# Pseudomonas putida PP_3954 – Periplasmic binding protein, putative

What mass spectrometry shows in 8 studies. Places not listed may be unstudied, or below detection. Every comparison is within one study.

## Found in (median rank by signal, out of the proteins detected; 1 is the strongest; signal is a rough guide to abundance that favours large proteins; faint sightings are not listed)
  cultured cells	no. 860 of 2100 (8 studies, middle half 620 to 1100)

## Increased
  fleQ deletion vs parent strain, in engineered Pseudomonas putida KT2440 strain 2162 cells: 3.4x (n=4)
  gacA deletion vs parent strain, in engineered Pseudomonas putida KT2440 strain 2162 cells: 2x (n=4)

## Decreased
  L-malate added to D-alanine vs D-alanine alone, in engineered Pseudomonas putida KT2440 strain grown in M9 minimal medium: 14x (n=3)
  isoprenol vs no isoprenol, in Pseudomonas putida KT2440 strain HGL0640 cultured in M9 glucose medium: 3x (n=3)
  evolved strain LSM1 vs parental strain JE3692, both in glucose minimal medium, in cells of engineered Pseudomonas putida KT2440 strains: 1.6x (n=4)
  1 g/L isoprenol vs no isoprenol, in Pseudomonas putida KT2440 carrying an empty vector: 5.9x (n=4)
  48 h vs 8 h in deepwell plates, in Pseudomonas putida KT2440 engineered strain 2595: 5.3x (n=3)
  50 uM PQQ vs DMSO, start-phase culture, in Pseudomonas putida KT2440 cells: 3.5x (n=4)